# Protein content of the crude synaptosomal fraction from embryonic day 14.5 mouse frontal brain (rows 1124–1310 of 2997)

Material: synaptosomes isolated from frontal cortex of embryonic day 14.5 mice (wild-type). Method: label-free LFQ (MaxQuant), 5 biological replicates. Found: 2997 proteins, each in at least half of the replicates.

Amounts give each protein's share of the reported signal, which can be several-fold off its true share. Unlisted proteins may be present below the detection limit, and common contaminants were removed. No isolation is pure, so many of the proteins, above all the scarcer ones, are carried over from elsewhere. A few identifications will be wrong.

| rank | gene | accession | protein name | abundance (%) | detected in |
| --- | --- | --- | --- | --- | --- |
| 1124 | Rps29 | P62274 | Small ribosomal subunit protein uS14 | 0.014 | 3/5 |
| 1125 | Acadsb | Q9DBL1 | Short/branched chain specific acyl-CoA dehydrogenase, mitochondrial | 0.014 | 5/5 |
| 1126 | Acads | Q07417 | Short-chain specific acyl-CoA dehydrogenase, mitochondrial | 0.014 | 5/5 |
| 1127 | Tmpo | Q61029 | Lamina-associated polypeptide 2, isoforms beta/delta/epsilon/gamma | 0.014 | 5/5 |
| 1128 | Mzt2 | Q9CQ25 | Mitotic-spindle organizing protein 2 | 0.014 | 5/5 |
| 1129 | Tm9sf3 | Q9ET30 | Transmembrane 9 superfamily member 3 | 0.014 | 5/5 |
| 1130 | Ago2 | Q8CJG0 | Protein argonaute-2 | 0.014 | 5/5 |
| 1131 | Sae1 | Q9R1T2 | SUMO-activating enzyme subunit 1 | 0.014 | 5/5 |
| 1132 | Acsf2 | Q8VCW8 | Medium-chain acyl-CoA ligase ACSF2, mitochondrial | 0.014 | 5/5 |
| 1133 | Acadl | P51174 | Long-chain specific acyl-CoA dehydrogenase, mitochondrial | 0.014 | 5/5 |
| 1134 | Uso1 | Q9Z1Z0 | General vesicular transport factor p115 | 0.014 | 5/5 |
| 1135 | Clpp | O88696 | ATP-dependent Clp protease proteolytic subunit, mitochondrial | 0.014 | 5/5 |
| 1136 | Sec13 | Q9D1M0 | Protein SEC13 homolog | 0.014 | 5/5 |
| 1137 | Sf3a1 | Q8K4Z5 | Splicing factor 3A subunit 1 | 0.014 | 5/5 |
| 1138 | Stx5 | Q8K1E0 | Syntaxin-5 | 0.014 | 5/5 |
| 1139 | Vcan | Q62059 | Versican core protein | 0.014 | 5/5 |
| 1140 | Dhrs1 | Q99L04 | Dehydrogenase/reductase SDR family member 1 | 0.014 | 5/5 |
| 1141 | Adrm1 | Q9JKV1 | Proteasomal ubiquitin receptor ADRM1 | 0.014 | 5/5 |
| 1142 | Nlgn3 | Q8BYM5 | Neuroligin-3 | 0.014 | 5/5 |
| 1143 | Praf2 | Q9JIG8 | PRA1 family protein 2 | 0.014 | 4/5 |
| 1144 | Lgals1 | P16045 | Galectin-1 | 0.014 | 5/5 |
| 1145 | Tnpo1 | Q8BFY9 | Transportin-1 | 0.014 | 5/5 |
| 1146 | Dhx30 | Q99PU8 | ATP-dependent RNA helicase DHX30 | 0.014 | 5/5 |
| 1147 | Bzw1 | Q9CQC6 | eIF5-mimic protein 2 | 0.014 | 5/5 |
| 1148 | Lars1 | Q8BMJ2 | Leucine--tRNA ligase, cytoplasmic | 0.014 | 5/5 |
| 1149 | Sf3b3 | Q921M3 | Splicing factor 3B subunit 3 | 0.014 | 5/5 |
| 1150 | Ephb2 | P54763 | Ephrin type-B receptor 2 | 0.014 | 5/5 |
| 1151 | Smc4 | Q8CG47 | Structural maintenance of chromosomes protein 4 | 0.014 | 5/5 |
| 1152 | Fam162a | Q9D6U8 | Protein FAM162A | 0.014 | 5/5 |
| 1153 | Tmx4 | Q8C0L0 | Thioredoxin-related transmembrane protein 4 | 0.014 | 5/5 |
| 1154 | Myh9 | Q8VDD5 | Myosin-9 | 0.014 | 5/5 |
| 1155 | Sec31a | Q3UPL0 | Protein transport protein Sec31A | 0.014 | 5/5 |
| 1156 | Adprh | P54923 | ADP-ribosylhydrolase ARH1 | 0.014 | 5/5 |
| 1157 | Dbi | P31786 | Acyl-CoA-binding protein | 0.014 | 5/5 |
| 1158 | Cds2 | Q99L43 | Phosphatidate cytidylyltransferase 2 | 0.013 | 5/5 |
| 1159 | Ptges2 | Q8BWM0 | Prostaglandin E synthase 2 | 0.013 | 5/5 |
| 1160 | Xpo1 | Q6P5F9 | Exportin-1 | 0.013 | 5/5 |
| 1161 | Hdgf | P51859 | Hepatoma-derived growth factor | 0.013 | 5/5 |
| 1162 | Gsr | P47791 | Glutathione reductase, mitochondrial | 0.013 | 5/5 |
| 1163 | Lss | Q8BLN5 | Lanosterol synthase | 0.013 | 5/5 |
| 1164 | Ctps1 | P70698 | CTP synthase 1 | 0.013 | 5/5 |
| 1165 | Dynlrb1 | P62627 | Dynein light chain roadblock-type 1 | 0.013 | 5/5 |
| 1166 | Grb2 | Q60631 | Growth factor receptor-bound protein 2 | 0.013 | 5/5 |
| 1167 | Pak1 | O88643 | Serine/threonine-protein kinase PAK 1 | 0.013 | 5/5 |
| 1168 | Nras | P08556 | GTPase NRas | 0.013 | 5/5 |
| 1169 | Rab6a | P35279 | Ras-related protein Rab-6A | 0.013 | 5/5 |
| 1170 | Tmem256 | Q5F285 | Transmembrane protein 256 | 0.013 | 4/5 |
| 1171 | Gorasp2 | Q99JX3 | Golgi reassembly-stacking protein 2 | 0.013 | 5/5 |
| 1172 | Ankrd17 | Q99NH0 | Ankyrin repeat domain-containing protein 17 | 0.013 | 5/5 |
| 1173 | Synrg | Q5SV85 | Synergin gamma | 0.013 | 5/5 |
| 1174 | Lxn | P70202 | Latexin | 0.013 | 5/5 |
| 1175 | Gdap1l1 | Q8VE33 | Ganglioside-induced differentiation-associated protein 1-like 1 | 0.013 | 5/5 |
| 1176 | Hnrnph3 | D3Z3N4 | Heterogeneous nuclear ribonucleoprotein H3 | 0.013 | 5/5 |
| 1177 | Akap1 | O08715 | A-kinase anchor protein 1, mitochondrial | 0.013 | 5/5 |
| 1178 | Ptprf | A2A8L5 | Receptor-type tyrosine-protein phosphatase F | 0.013 | 5/5 |
| 1179 | Sdf2l1 | Q9ESP1 | Stromal cell-derived factor 2-like protein 1 | 0.013 | 5/5 |
| 1180 | Abcb7 | Q61102 | Iron-sulfur clusters transporter ABCB7, mitochondrial | 0.013 | 5/5 |
| 1181 | Sec23b | Q9D662 | Protein transport protein Sec23B | 0.013 | 5/5 |
| 1182 | Eef1a2 | P62631 | Elongation factor 1-alpha 2 | 0.013 | 5/5 |
| 1183 | Elp1 | Q7TT37 | Elongator complex protein 1 | 0.013 | 5/5 |
| 1184 | Kiaa1549 | Q68FD9 | UPF0606 protein KIAA1549 | 0.013 | 5/5 |
| 1185 | Rdh11 | Q9QYF1 | Retinol dehydrogenase 11 | 0.013 | 5/5 |
| 1186 | Slc6a1 | P31648 | Sodium- and chloride-dependent GABA transporter 1 | 0.013 | 4/5 |
| 1187 | Naa50 | Q6PGB6 | N-alpha-acetyltransferase 50 | 0.013 | 5/5 |
| 1188 | Dcps | Q9DAR7 | m7GpppX diphosphatase | 0.013 | 5/5 |
| 1189 | Slirp | Q9D8T7 | SRA stem-loop-interacting RNA-binding protein, mitochondrial | 0.013 | 5/5 |
| 1190 | Mob4 | Q6PEB6 | MOB-like protein phocein | 0.013 | 5/5 |
| 1191 | Gcat | O88986 | 2-amino-3-ketobutyrate coenzyme A ligase, mitochondrial | 0.013 | 5/5 |
| 1192 | Pin4 | Q9CWW6 | Peptidyl-prolyl cis-trans isomerase NIMA-interacting 4 | 0.013 | 4/5 |
| 1193 | Oga | Q9EQQ9 | Protein O-GlcNAcase | 0.013 | 5/5 |
| 1194 | Llgl1 | Q80Y17 | Lethal(2) giant larvae protein homolog 1 | 0.013 | 5/5 |
| 1195 | Api5 | O35841 | Apoptosis inhibitor 5 | 0.013 | 5/5 |
| 1196 | Atp6v1d | P57746 | V-type proton ATPase subunit D | 0.013 | 5/5 |
| 1197 | Huwe1 | Q7TMY8 | E3 ubiquitin-protein ligase HUWE1 | 0.013 | 5/5 |
| 1198 | Stx8 | O88983 | Syntaxin-8 | 0.013 | 5/5 |
| 1199 | Ociad1 | Q9CRD0 | OCIA domain-containing protein 1 | 0.013 | 5/5 |
| 1200 | Ppp3cb | P48453 | Serine/threonine-protein phosphatase 2B catalytic subunit beta isoform | 0.013 | 5/5 |
| 1201 | Mccc1 | Q99MR8 | Methylcrotonoyl-CoA carboxylase subunit alpha, mitochondrial | 0.013 | 5/5 |
| 1202 | Tdrkh | Q80VL1 | Tudor and KH domain-containing protein | 0.013 | 5/5 |
| 1203 | Dnm1l | Q8K1M6 | Dynamin-1-like protein | 0.013 | 5/5 |
| 1204 | Rnf214 | Q8BFU3 | RING finger protein 214 | 0.013 | 5/5 |
| 1205 | Flot1 | O08917 | Flotillin-1 | 0.013 | 5/5 |
| 1206 | Gas1 | Q01721 | Growth arrest-specific protein 1 | 0.013 | 5/5 |
| 1207 | Xpo5 | Q924C1 | Exportin-5 | 0.013 | 5/5 |
| 1208 | Mrpl10 | Q3TBW2 | Large ribosomal subunit protein uL10m | 0.013 | 5/5 |
| 1209 | Psmd8 | Q9CX56 | 26S proteasome non-ATPase regulatory subunit 8 | 0.013 | 5/5 |
| 1210 | Cdc42ep4 | Q9JM96 | Cdc42 effector protein 4 | 0.013 | 5/5 |
| 1211 | Dnajc7 | Q9QYI3 | DnaJ homolog subfamily C member 7 | 0.013 | 5/5 |
| 1212 | Ptn | P63089 | Pleiotrophin | 0.013 | 5/5 |
| 1213 | Pfkm | P47857 | ATP-dependent 6-phosphofructokinase, muscle type | 0.013 | 5/5 |
| 1214 | Gpsm1 | Q6IR34 | G-protein-signaling modulator 1 | 0.012 | 5/5 |
| 1215 | Poldip2 | Q91VA6 | Polymerase delta-interacting protein 2 | 0.012 | 5/5 |
| 1216 | Snap47 | Q8R570 | Synaptosomal-associated protein 47 | 0.012 | 5/5 |
| 1217 | Snx3 | O70492 | Sorting nexin-3 | 0.012 | 5/5 |
| 1218 | Ptpn1 | P35821 | Tyrosine-protein phosphatase non-receptor type 1 | 0.012 | 5/5 |
| 1219 | Flot2 | Q60634 | Flotillin-2 | 0.012 | 5/5 |
| 1220 | Ndufb11 | O09111 | NADH dehydrogenase [ubiquinone] 1 beta subcomplex subunit 11, mitochondrial | 0.012 | 5/5 |
| 1221 | Me2 | Q99KE1 | NAD-dependent malic enzyme, mitochondrial | 0.012 | 5/5 |
| 1222 | Prkar1a | Q9DBC7 | cAMP-dependent protein kinase type I-alpha regulatory subunit | 0.012 | 5/5 |
| 1223 | Evl | P70429 | Ena/VASP-like protein | 0.012 | 5/5 |
| 1224 | Aldh7a1 | Q9DBF1 | Alpha-aminoadipic semialdehyde dehydrogenase | 0.012 | 5/5 |
| 1225 | Carm1 | Q9WVG6 | Histone-arginine methyltransferase CARM1 | 0.012 | 5/5 |
| 1226 | Mcm5 | P49718 | DNA replication licensing factor MCM5 | 0.012 | 5/5 |
| 1227 | Pspc1 | Q8R326 | Paraspeckle component 1 | 0.012 | 5/5 |
| 1228 | Limd2 | Q8BGB5 | LIM domain-containing protein 2 | 0.012 | 5/5 |
| 1229 | Tm9sf4 | Q8BH24 | Transmembrane 9 superfamily member 4 | 0.012 | 5/5 |
| 1230 | RO60 | O08848 | RNA-binding protein Ro60 | 0.012 | 5/5 |
| 1231 | RTRAF | Q9CQE8 | RNA transcription, translation and transport factor protein | 0.012 | 5/5 |
| 1232 | Pmpcb | Q9CXT8 | Mitochondrial-processing peptidase subunit beta | 0.012 | 5/5 |
| 1233 | Map7d1 | A2AJI0 | MAP7 domain-containing protein 1 | 0.012 | 5/5 |
| 1234 | Rbm14 | Q8C2Q3 | RNA-binding protein 14 | 0.012 | 5/5 |
| 1235 | Naa30 | Q8CES0 | N-alpha-acetyltransferase 30 | 0.012 | 5/5 |
| 1236 | Snrpf | P62307 | Small nuclear ribonucleoprotein F | 0.012 | 4/5 |
| 1237 | Tmod2 | Q9JKK7 | Tropomodulin-2 | 0.012 | 5/5 |
| 1238 | Rab8b | P61028 | Ras-related protein Rab-8B | 0.012 | 5/5 |
| 1239 | Hnrnpr | Q8VHM5 | Heterogeneous nuclear ribonucleoprotein Q | 0.012 | 5/5 |
| 1240 | Ppme1 | Q8BVQ5 | Protein phosphatase methylesterase 1 | 0.012 | 5/5 |
| 1241 | Kpna2 | P52293 | Importin subunit alpha-1 | 0.012 | 5/5 |
| 1242 | Zbtb18 | Q9WUK6 | Zinc finger and BTB domain-containing protein 18 | 0.012 | 5/5 |
| 1243 | Fubp3 | A2AJ72 | Far upstream element (FUSE) binding protein 3 | 0.012 | 5/5 |
| 1244 | Tcerg1 | Q8CGF7 | Transcription elongation regulator 1 | 0.012 | 5/5 |
| 1245 | Hook3 | Q8BUK6 | Protein Hook homolog 3 | 0.012 | 5/5 |
| 1246 | Rangap1 | P46061 | Ran GTPase-activating protein 1 | 0.012 | 5/5 |
| 1247 | Myg1 | Q9JK81 | MYG1 exonuclease | 0.012 | 5/5 |
| 1248 | Thop1 | Q8C1A5 | Thimet oligopeptidase | 0.012 | 5/5 |
| 1249 | Ap3d1 | O54774 | AP-3 complex subunit delta-1 | 0.012 | 5/5 |
| 1250 | Metap1 | Q8BP48 | Methionine aminopeptidase 1 | 0.012 | 5/5 |
| 1251 | Prpsap2 | Q8R574 | Phosphoribosyl pyrophosphate synthase-associated protein 2 | 0.012 | 5/5 |
| 1252 | Lancl2 | Q9JJK2 | LanC-like protein 2 | 0.012 | 5/5 |
| 1253 | Cnot10 | Q8BH15 | CCR4-NOT transcription complex subunit 10 | 0.012 | 5/5 |
| 1254 | Dlgap4 | B1AZP2 | Disks large-associated protein 4 | 0.012 | 5/5 |
| 1255 | Spcs2 | Q9CYN2 | Signal peptidase complex subunit 2 | 0.012 | 4/5 |
| 1256 | Mdk | P12025 | Midkine | 0.012 | 5/5 |
| 1257 | Snrpb/Snrpn | P27048 | Small nuclear ribonucleoprotein-associated protein B | 0.012 | 5/5 |
| 1258 | Arhgef7 | Q9ES28 | Rho guanine nucleotide exchange factor 7 | 0.012 | 5/5 |
| 1259 | Tmsb10 | Q6ZWY8 | Thymosin beta-10 | 0.012 | 4/5 |
| 1260 | Aldh6a1 | Q9EQ20 | Methylmalonate-semialdehyde/malonate-semialdehyde dehydrogenase [acylating], mitochondrial | 0.012 | 5/5 |
| 1261 | Ndufa7 | Q9Z1P6 | NADH dehydrogenase [ubiquinone] 1 alpha subcomplex subunit 7 | 0.012 | 5/5 |
| 1262 | Lamp2 | P17047 | Lysosome-associated membrane glycoprotein 2 | 0.012 | 5/5 |
| 1263 | Mapre2 | Q8R001 | Microtubule-associated protein RP/EB family member 2 | 0.012 | 5/5 |
| 1264 | Tmem35a | Q9D328 | Novel acetylcholine receptor chaperone | 0.012 | 5/5 |
| 1265 | Gatd1 | Q8BFQ8 | Glutamine amidotransferase-like class 1 domain-containing protein 1 | 0.012 | 5/5 |
| 1266 | Ppil1 | Q9D0W5 | Peptidyl-prolyl cis-trans isomerase-like 1 | 0.012 | 5/5 |
| 1267 | Fxyd6 | Q9D164 | FXYD domain-containing ion transport regulator 6 | 0.012 | 5/5 |
| 1268 | Slc1a5 | P51912 | Neutral amino acid transporter B(0) | 0.012 | 5/5 |
| 1269 | Rab3c | P62823 | Ras-related protein Rab-3C | 0.012 | 5/5 |
| 1270 | G6pdx | Q00612 | Glucose-6-phosphate 1-dehydrogenase X | 0.012 | 5/5 |
| 1271 | Mrpl28 | Q9D1B9 | Large ribosomal subunit protein bL28m | 0.012 | 5/5 |
| 1272 | Srp72 | F8VQC1 | Signal recognition particle subunit SRP72 | 0.012 | 5/5 |
| 1273 | Iars2 | Q8BIJ6 | Isoleucine--tRNA ligase, mitochondrial | 0.012 | 5/5 |
| 1274 | Pdcd6 | P12815 | Programmed cell death protein 6 | 0.012 | 5/5 |
| 1275 | Plpp3 | Q99JY8 | Phospholipid phosphatase 3 | 0.012 | 5/5 |
| 1276 | Ndufaf2 | Q59J78 | NADH dehydrogenase [ubiquinone] 1 alpha subcomplex assembly factor 2 | 0.012 | 5/5 |
| 1277 | Hmox2 | O70252 | Heme oxygenase 2 | 0.012 | 5/5 |
| 1278 | Larp1 | Q6ZQ58 | La-related protein 1 | 0.012 | 5/5 |
| 1279 | Csnk2b | P67871 | Casein kinase II subunit beta | 0.012 | 5/5 |
| 1280 | Tmem14c | Q9CQN6 | Transmembrane protein 14C | 0.012 | 5/5 |
| 1281 | Srm | Q64674 | Spermidine synthase | 0.012 | 5/5 |
| 1282 | Acadm | P45952 | Medium-chain specific acyl-CoA dehydrogenase, mitochondrial | 0.012 | 5/5 |
| 1283 | Mcm2 | P97310 | DNA replication licensing factor MCM2 | 0.012 | 5/5 |
| 1284 | Fam241b | Q9D882 | Protein FAM241B | 0.012 | 4/5 |
| 1285 | Csnk1d | Q9DC28 | Casein kinase I isoform delta | 0.012 | 5/5 |
| 1286 | Psmd5 | Q8BJY1 | 26S proteasome non-ATPase regulatory subunit 5 | 0.012 | 5/5 |
| 1287 | Mrps35 | Q8BJZ4 | Small ribosomal subunit protein mS35 | 0.012 | 5/5 |
| 1288 | Pycr1 | Q922W5 | Pyrroline-5-carboxylate reductase 1, mitochondrial | 0.012 | 5/5 |
| 1289 | Slc12a7 | Q9WVL3 | Solute carrier family 12 member 7 | 0.012 | 5/5 |
| 1290 | Gtpbp1 | O08582 | GTP-binding protein 1 | 0.012 | 5/5 |
| 1291 | Acadvl | P50544 | Very long-chain specific acyl-CoA dehydrogenase, mitochondrial | 0.011 | 5/5 |
| 1292 | Etfdh | Q921G7 | Electron transfer flavoprotein-ubiquinone oxidoreductase, mitochondrial | 0.011 | 5/5 |
| 1293 | Uchl5 | Q9WUP7 | Ubiquitin carboxyl-terminal hydrolase isozyme L5 | 0.011 | 5/5 |
| 1294 | Tdrd3 | Q91W18 | Tudor domain-containing protein 3 | 0.011 | 5/5 |
| 1295 | Yars1 | Q91WQ3 | Tyrosine--tRNA ligase, cytoplasmic | 0.011 | 5/5 |
| 1296 | Unk | Q8BL48 | RING finger protein unkempt homolog | 0.011 | 5/5 |
| 1297 | Clptm1 | Q8VBZ3 | Putative lipid scramblase CLPTM1 | 0.011 | 5/5 |
| 1298 | Uqcc2 | Q9CQY6 | Ubiquinol-cytochrome c reductase complex assembly factor 2 | 0.011 | 5/5 |
| 1299 | Emc8 | O70378 | ER membrane protein complex subunit 8 | 0.011 | 5/5 |
| 1300 | Rbm25 | B2RY56 | RNA-binding protein 25 | 0.011 | 5/5 |
| 1301 | Ttr | P07309 | Transthyretin | 0.011 | 5/5 |
| 1302 | Rab5b | P61021 | Ras-related protein Rab-5B | 0.011 | 5/5 |
| 1303 | Nherf1 | P70441 | Na(+)/H(+) exchange regulatory cofactor NHE-RF1 | 0.011 | 5/5 |
| 1304 | Pdcl3 | Q8BVF2 | Phosducin-like protein 3 | 0.011 | 4/5 |
| 1305 | Lsamp | Q8BLK3 | Limbic system-associated membrane protein | 0.011 | 5/5 |
| 1306 | Mrpl1 | Q99N96 | Large ribosomal subunit protein uL1m | 0.011 | 5/5 |
| 1307 | Wdr37 | Q8CBE3 | WD repeat-containing protein 37 | 0.011 | 5/5 |
| 1308 | Plxnb1 | Q8CJH3 | Plexin-B1 | 0.011 | 5/5 |
| 1309 | Dhx29 | Q6PGC1 | ATP-dependent RNA helicase DHX29 | 0.011 | 5/5 |
| 1310 | Reep2 | Q8VCD6 | Receptor expression-enhancing protein 2 | 0.011 | 5/5 |